# Arabidopsis thaliana APT3 Adenine phosphoribosyltransferase 3

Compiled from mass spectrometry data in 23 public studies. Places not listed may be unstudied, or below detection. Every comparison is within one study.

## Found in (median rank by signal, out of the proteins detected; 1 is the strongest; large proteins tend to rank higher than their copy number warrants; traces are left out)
• rosette [#290 of 2500 (3 studies, 230 to 1000)]
• seedling [#1200 of 4500 (8 studies, middle half 710 to 1500)]
• seedling (Arabidopsis thaliana with Actinacidiphila cocklensis) [#1000 of 2400 (1 study)]
• seedling (Arabidopsis thaliana with Actinacidiphila bryophytorum) [#1100 of 2400 (1 study)]
• leaf [#1300 of 2900 (6 studies, 740 to 1800)]
• whole plant [#2700 of 6500 (3 studies, 890 to 3400)]
• root [#3000 of 6200 (2 studies, 960 to 5000)]

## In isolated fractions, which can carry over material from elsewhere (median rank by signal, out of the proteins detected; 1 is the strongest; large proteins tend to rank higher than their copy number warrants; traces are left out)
• cell suspension culture, soluble fraction [#120 of 6000 (1 study)]
• seed, monosomes [#1700 of 6300 (1 study)]

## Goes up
• 150 mM NaCl for 2 days vs untreated, in Col-0 [seedlings of Arabidopsis thaliana Col-0]: 2.1x (n=3)

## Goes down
• nitrogen starvation vs control with nitrogen, in atg5 knockout [Arabidopsis thaliana plants]: 2x (n=4)